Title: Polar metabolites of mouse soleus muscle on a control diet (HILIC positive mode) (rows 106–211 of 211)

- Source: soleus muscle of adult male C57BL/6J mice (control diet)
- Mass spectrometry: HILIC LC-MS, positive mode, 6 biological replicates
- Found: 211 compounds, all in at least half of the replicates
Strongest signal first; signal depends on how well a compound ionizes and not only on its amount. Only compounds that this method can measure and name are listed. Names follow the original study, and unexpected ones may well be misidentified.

106. Thiamine monophosphate
107. FA 14:1
108. Argininosuccinic acid
109. Fucitol
110. SM 18:1;O2/22:0
111. FA 20:3
112. GABA
113. Arachidonoyl glycine
114. Tryptophan
115. Phenylbutyric acid
116. CAR 20:0
117. UMP
118. Guanidoacetic acid
119. Aminoadipic acid
120. Inosine
121. CAR 5:1
122. Acetyl-CoA
123. Acetylphosphate
124. N6-Acetyllysine
125. Thiamine pyrophosphate
126. Thymidine
127. Tyrosine
128. Urocanic acid
129. Aminoisobutyric acid
130. Homocitrulline
131. Cytidine
132. FA 19:1
133. N-Acetyllysine
134. CTP
135. CMP-N-acetylneuraminic acid
136. GTP
137. Guanine
138. 1-Pyrroline-5-carboxylic acid
139. Homoveratric acid
140. FA 16:1
141. Ophthalmic acid
142. Pyridoxamine 5'-phosphate
143. Tetrahydrocortisone
144. Hypotaurine [detected in 5 of 6]
145. Fructose 1,6-bisphosphate
146. GDP-mannose
147. Homoarginine
148. Pyridoxal
149. Guanosine
150. Ureidopropionic acid
151. Ornithine
152. FA 26:6
153. NMN
154. S-Adenosylhomocysteine
155. Glucosamine
156. N-Glutamyl taurine
157. FA 22:4
158. FA 22:2
159. Sphingosine 1-phosphate
160. Deoxycytidine
161. FA 19:2
162. LSM 18:0;O2
163. 3-Hydroxy-3-methylglutaric acid or 2-Hydroxyadipic acid
164. Uracil
165. FA 18:0
166. Cinnamic acid
167. Phosphoenolpyruvic acid
168. GDP
169. N-Acetylserotonin
170. 4-Guanidinobutanoic acid
171. Cortisol 21-acetate
172. FA 22:6
173. Capryloylglycine
174. N-Acetylornithine
175. FA 22:5
176. Methylimidazoleacetic acid
177. Glycylproline
178. 6-Phosphogluconic acid [detected in 4 of 6]
179. Mannitol 1-phosphate
180. Muramic acid
181. Adenosine 2',3'-cyclic phosphate
182. Xanthurenic acid
183. Cysteine-glutathione disulfide
184. Ribose 5-phosphate
185. Pyroglutamic acid
186. Dehydrocarnitine
187. Diaminopimelic acid
188. N-Acetylneuraminic acid
189. Allantoin
190. Mevalonic acid 5-pyrophosphate
191. 2-Hydroxybutyric acid
192. Deoxyuridine
193. CDP
194. Cystine
195. CAR 22:0
196. Dephospho-CoA [detected in 4 of 6]
197. 4-Aminobenzoic acid
198. Deoxyadenosine
199. Biotin
200. N-Acetylaspartic acid
201. Xanthine [detected in 5 of 6]
202. 3,5-Diiodothyronine
203. Uridine
204. Kynurenine
205. Trehalose 6-phosphate [detected in 5 of 6]
206. Gluconolactone
207. 2-Amino-3-phosphonopropionic acid
208. N-Acetylglutamine
209. N-Acetylasparagine
210. Androstenedione
211. Cystathionine